**Proteins captured by alkyne probe ABP816 from human HEK293 cell lysate**

ABP816 is one of several alkyne-tagged electrophilic probes in a study that converts carboxamide warheads into thioamides to tune their cysteine reactivity. HEK293 cell lysate was treated with the probe, and labelled proteins were attached to biotin by click chemistry and enriched on streptavidin beads. Lysate treated with DMSO only was carried through the same steps and serves as the background.

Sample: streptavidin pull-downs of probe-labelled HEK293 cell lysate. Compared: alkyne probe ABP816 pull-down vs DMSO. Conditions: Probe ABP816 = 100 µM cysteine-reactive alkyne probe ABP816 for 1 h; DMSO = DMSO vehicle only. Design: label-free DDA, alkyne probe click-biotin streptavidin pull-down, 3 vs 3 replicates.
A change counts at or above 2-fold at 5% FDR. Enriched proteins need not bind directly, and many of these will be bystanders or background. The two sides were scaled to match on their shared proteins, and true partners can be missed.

Of 723 proteins tested, 162 were enriched.

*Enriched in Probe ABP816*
  ALDH1B1 (Aldehyde dehydrogenase X, mitochondrial)	16×, q=5e-07
  EIF5B (Eukaryotic translation initiation factor 5B)	6.9×, q=2e-05
  EIF3H (Eukaryotic translation initiation factor 3 subunit H)	5.4×, q=0.0004
  GANAB (Neutral alpha-glucosidase AB)	5.2×, q=1e-07
  HNRNPDL (Heterogeneous nuclear ribonucleoprotein D-like)	5.1×, q=5e-07
  SORD (Sorbitol dehydrogenase)	5×, q=5e-07
  USP7 (Ubiquitin carboxyl-terminal hydrolase 7)	4×, q=1e-07
  GEMIN4 (Gem-associated protein 4)	3.9×, q=1e-05
  FUBP1 (Far upstream element-binding protein 1)	3.8×, q=2e-06
  GPI (Glucose-6-phosphate isomerase)	3.8×, q=1e-05
  RANBP2 (E3 SUMO-protein ligase RanBP2)	3.5×, q=9e-07
  PSMD3 (26S proteasome non-ATPase regulatory subunit 3)	3.5×, q=1e-05
  GLO1 (Lactoylglutathione lyase)	3.4×, q=7e-08
  XRN2 (5'-3' exoribonuclease 2)	3.4×, q=4e-07
  POLR2A (DNA-directed RNA polymerase II subunit RPB1)	3.3×, q=3e-05
  GART (Trifunctional purine biosynthetic protein adenosine-3)	3.2×, q=2e-07
  SRRT (Serrate RNA effector molecule homolog)	3.2×, q=1e-06
  IPO7 (Importin-7)	3.1×, q=7e-07
  AKR7A2 (Aflatoxin B1 aldehyde reductase member 2)	3×, q=7e-05
  DDX5 (Probable ATP-dependent RNA helicase DDX5)	3×, q=1e-06
  PSMD11 (26S proteasome non-ATPase regulatory subunit 11)	2.9×, q=3e-05
  SDHA (Succinate dehydrogenase [ubiquinone] flavoprotein subunit, mitochondrial)	2.7×, q=0.0003
  EIF2S1 (Eukaryotic translation initiation factor 2 subunit 1)	2.6×, q=1e-06
  PPP1CA (Serine/threonine-protein phosphatase PP1-alpha catalytic subunit)	2.6×, q=1e-05
  PRDX2 (Peroxiredoxin-2)	2.6×, q=2e-07
  API5 (Apoptosis inhibitor 5)	2.5×, q=0.0001
  ATP1A1 (Sodium/potassium-transporting ATPase subunit alpha-1)	2.5×, q=9e-07
  ZW10 (Centromere/kinetochore protein zw10 homolog)	2.5×, q=4e-05
  YLPM1 (YLP motif-containing protein 1)	2.5×, q=0.0002
  CMTR1 (Cap-specific mRNA (nucleoside-2'-O-)-methyltransferase 1)	2.4×, q=0.0003
  COPG2 (Coatomer subunit gamma-2)	2.4×, q=3e-05
  SF3B3 (Splicing factor 3B subunit 3)	2.4×, q=8e-07
  CS (Citrate synthase, mitochondrial)	2.4×, q=0.0003
  VCP (Transitional endoplasmic reticulum ATPase)	2.3×, q=4e-07
  NCAPG (Condensin complex subunit 3)	2.3×, q=0.0003
  ACO2 (Aconitate hydratase, mitochondrial)	2.3×, q=9e-06
  NCAPD2 (Condensin complex subunit 1)	2.2×, q=2e-06
  DCTPP1 (dCTP pyrophosphatase 1)	2.2×, q=0.002
  SEC31A (Protein transport protein Sec31A)	2.2×, q=1e-05
  MTA2 (Metastasis-associated protein MTA2)	2.2×, q=0.004
  UPF1 (Regulator of nonsense transcripts 1)	2.2×, q=1e-05
  WDR1 (WD repeat-containing protein 1)	2.2×, q=5e-05
  SMC1A (Structural maintenance of chromosomes protein 1A)	2.1×, q=9e-06
  HSP90B1 (Endoplasmin)	2.1×, q=1e-06
  AASS (Alpha-aminoadipic semialdehyde synthase, mitochondrial)	2.1×, q=0.0006
  CLTC (Clathrin heavy chain 1)	2.1×, q=1e-06
  IRS4 (Insulin receptor substrate 4)	2.1×, q=3e-05
  IDH2 (Isocitrate dehydrogenase [NADP], mitochondrial)	2.1×, q=1e-05
  PFKP (ATP-dependent 6-phosphofructokinase, platelet type)	2.1×, q=9e-06
  FARSA (Phenylalanine--tRNA ligase alpha subunit)	2.1×, q=6e-06
  SERPINH1 (Serpin H1)	2.1×, q=0.0002
  AIMP1 (Aminoacyl tRNA synthase complex-interacting multifunctional protein 1)	2×, q=0.001
  COPB2 (Coatomer subunit beta')	2×, q=2e-06
  CYFIP1 (Cytoplasmic FMR1-interacting protein 1)	2×, q=6e-05
  SUPT5H (Transcription elongation factor SPT5)	2×, q=0.0001
  ENO1 (Alpha-enolase)	2×, q=1e-06
  MCM4 (DNA replication licensing factor MCM4)	2×, q=5e-06

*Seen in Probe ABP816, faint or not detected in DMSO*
  ERI3 (ERI1 exoribonuclease 3)	3/3 replicates
  PRKCSH (Glucosidase 2 subunit beta)	3/3 replicates
  ALDH2 (Aldehyde dehydrogenase, mitochondrial)	3/3 replicates
  SUMO2 (Small ubiquitin-related modifier 2)	3/3 replicates
  SLC16A1 (Monocarboxylate transporter 1)	3/3 replicates
  DDTL (D-dopachrome decarboxylase-like protein)	3/3 replicates
  RTN4 (Reticulon-4)	3/3 replicates
  NME2 (Nucleoside diphosphate kinase B)	3/3 replicates
  YWHAH (14-3-3 protein eta)	3/3 replicates
  ALDH1A2 (Retinal dehydrogenase 2)	3/3 replicates
  PCBD1 (Pterin-4-alpha-carbinolamine dehydratase)	3/3 replicates
  SART3 (Spliceosome associated factor 3, U4/U6 recycling protein)	3/3 replicates
  HACD3 (Very-long-chain (3R)-3-hydroxyacyl-CoA dehydratase 3)	3/3 replicates
  RPL22 (Large ribosomal subunit protein eL22)	3/3 replicates
  FERMT2 (Fermitin family homolog 2)	3/3 replicates
  NAXE (NAD(P)H-hydrate epimerase)	3/3 replicates
  PSMD13 (26S proteasome non-ATPase regulatory subunit 13)	3/3 replicates
  CYB5B (Cytochrome b5 type B)	3/3 replicates
  IMMT (MICOS complex subunit MIC60)	3/3 replicates
  RPSA (Small ribosomal subunit protein uS2)	3/3 replicates
  S100A11 (Protein S100-A11)	3/3 replicates
  SUPT6H (Transcription elongation factor SPT6)	3/3 replicates
  RPS16 (Small ribosomal subunit protein uS9)	3/3 replicates
  RPS12 (Small ribosomal subunit protein eS12)	3/3 replicates
  RPS20 (Small ribosomal subunit protein uS10)	3/3 replicates
  EIF3I (Eukaryotic translation initiation factor 3 subunit I)	3/3 replicates
  EIF4H (Eukaryotic translation initiation factor 4H)	3/3 replicates
  CPSF2 (Cleavage and polyadenylation specificity factor subunit 2)	3/3 replicates
  EIF3C (Eukaryotic translation initiation factor 3 subunit C)	3/3 replicates
  HNRNPAB (Heterogeneous nuclear ribonucleoprotein A/B)	3/3 replicates
  H2BC12 (Histone H2B type 1-K)	3/3 replicates
  RPL11 (Large ribosomal subunit protein uL5)	3/3 replicates
  TUBAL3 (Tubulin alpha chain-like 3)	3/3 replicates
  SRSF7 (Serine/arginine-rich splicing factor 7)	3/3 replicates
  TNPO1 (Transportin-1)	3/3 replicates
  ANP32B (Acidic leucine-rich nuclear phosphoprotein 32 family member B)	3/3 replicates
  ALDH1A3 (Retinaldehyde dehydrogenase 3)	3/3 replicates
  FUS (RNA-binding protein FUS)	3/3 replicates
  SRP72 (Signal recognition particle subunit SRP72)	3/3 replicates
  MDN1 (Midasin)	3/3 replicates
  PGM2 (Phosphopentomutase)	3/3 replicates
  PPP2CB (Serine/threonine-protein phosphatase 2A catalytic subunit beta isoform)	3/3 replicates
  WDR77 (Methylosome protein WDR77)	3/3 replicates
  EWSR1 (RNA-binding protein EWS)	3/3 replicates
  DLD (Dihydrolipoyl dehydrogenase, mitochondrial)	3/3 replicates
  U2AF2 (Splicing factor U2AF 65 kDa subunit)	3/3 replicates
  GDI2 (Rab GDP dissociation inhibitor beta)	3/3 replicates
  FKBP1A (Peptidyl-prolyl cis-trans isomerase FKBP1A)	3/3 replicates
  NCKAP1 (Nck-associated protein 1)	3/3 replicates
  STAG2 (Cohesin subunit SA-2)	3/3 replicates
  RAB10 (Ras-related protein Rab-10)	3/3 replicates
  YWHAB (14-3-3 protein beta/alpha)	3/3 replicates
  ELOC (Elongin-C)	3/3 replicates
  HDAC2 (Histone deacetylase 2)	3/3 replicates
  POLR2B (DNA-directed RNA polymerase II subunit RPB2)	3/3 replicates
  HMOX2 (Heme oxygenase 2)	3/3 replicates
  ACAD9 (Complex I assembly factor ACAD9, mitochondrial)	3/3 replicates
  UFC1 (Ubiquitin-fold modifier-conjugating enzyme 1)	3/3 replicates
  SLC3A2 (Amino acid transporter heavy chain SLC3A2)	3/3 replicates
  FUBP3 (Far upstream element-binding protein 3)	3/3 replicates
  APEX1 (DNA repair nuclease/redox regulator APEX1)	3/3 replicates
  SF1 (Splicing factor 1)	3/3 replicates
  SUMO1 (Small ubiquitin-related modifier 1)	3/3 replicates
  SLC25A3 (Solute carrier family 25 member 3)	3/3 replicates
  SNRPE (Small nuclear ribonucleoprotein E)	3/3 replicates
  HADHB (Trifunctional enzyme subunit beta, mitochondrial)	3/3 replicates
  CAP1 (Adenylyl cyclase-associated protein 1)	3/3 replicates
  PSMB4 (Proteasome subunit beta type-4)	3/3 replicates
  GSTM2 (Glutathione S-transferase Mu 2)	3/3 replicates
  MAPRE1 (Microtubule-associated protein RP/EB family member 1)	3/3 replicates
  MCM2 (DNA replication licensing factor MCM2)	3/3 replicates
  PGRMC1 (Membrane-associated progesterone receptor component 1)	3/3 replicates
  EIF3E (Eukaryotic translation initiation factor 3 subunit E)	3/3 replicates
  PSMD8 (26S proteasome non-ATPase regulatory subunit 8)	3/3 replicates
  NDRG1 (Protein NDRG1)	3/3 replicates
  PEPD (Xaa-Pro dipeptidase)	3/3 replicates
  PUM1 (Pumilio homolog 1)	3/3 replicates
  PPIB (Peptidyl-prolyl cis-trans isomerase B)	3/3 replicates
  PRDX4 (Peroxiredoxin-4)	3/3 replicates
  SLC7A5 (Large neutral amino acids transporter small subunit 1)	3/3 replicates
  LBR (Delta(14)-sterol reductase LBR)	3/3 replicates
  SEC24C (Protein transport protein Sec24C)	3/3 replicates
  SRSF6 (Serine/arginine-rich splicing factor 6)	3/3 replicates
  SBDS (Ribosome maturation protein SBDS)	3/3 replicates
  AHSA1 (Activator of 90 kDa heat shock protein ATPase homolog 1)	3/3 replicates
  SMC3 (Structural maintenance of chromosomes protein 3)	3/3 replicates
  UROD (Uroporphyrinogen decarboxylase)	3/3 replicates
  ANXA6 (Annexin A6)	3/3 replicates
  SLC25A4 (ADP/ATP translocase 1)	3/3 replicates
  PRPF6 (Pre-mRNA-processing factor 6)	3/3 replicates
  LONP1 (Lon protease homolog, mitochondrial)	3/3 replicates
  HAT1 (Histone acetyltransferase type B catalytic subunit)	3/3 replicates
  PSAT1 (Phosphoserine aminotransferase)	3/3 replicates
  RBM4 (RNA-binding protein 4)	3/3 replicates
  PDS5A (Sister chromatid cohesion protein PDS5 homolog A)	3/3 replicates
  LTA4H (Leukotriene A-4 hydrolase)	3/3 replicates
  ADH5 (Alcohol dehydrogenase class-3)	3/3 replicates
  AK2 (Adenylate kinase 2, mitochondrial)	3/3 replicates
  DDX42 (ATP-dependent RNA helicase DDX42)	3/3 replicates
  SEC23A (Protein transport protein Sec23A)	3/3 replicates
  PRPSAP1 (Phosphoribosyl pyrophosphate synthase-associated protein 1)	3/3 replicates
  NEK9 (Serine/threonine-protein kinase Nek9)	3/3 replicates
  SEPTIN7 (Septin-7)	3/3 replicates
  CHERP (Calcium homeostasis endoplasmic reticulum protein)	3/3 replicates
  SMCHD1 (Structural maintenance of chromosomes flexible hinge domain-containing protein 1)	3/3 replicates

Mitochondrial aldehyde dehydrogenase ALDH1B1 is the most strongly captured protein, and ALDH2 and ALDH1A2 were detected only in the probe samples. This fits the highly nucleophilic catalytic cysteine shared by this enzyme family. Enrichment overall is more modest than for the most reactive probes in the series.